**Bos taurus CKMT2 (Creatine kinase S-type, mitochondrial)**

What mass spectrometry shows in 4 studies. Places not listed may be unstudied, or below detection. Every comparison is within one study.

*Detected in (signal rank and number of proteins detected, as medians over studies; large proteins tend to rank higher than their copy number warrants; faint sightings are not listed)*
longissimus thoracis muscle; rank 52 of 600 (1 study)
skeletal muscle; rank 68 of 580 (2 studies, 67 to 70)

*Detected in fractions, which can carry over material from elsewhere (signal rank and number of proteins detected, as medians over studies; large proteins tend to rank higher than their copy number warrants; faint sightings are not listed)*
heart, mitochondria; rank 100 of 3500 (1 study)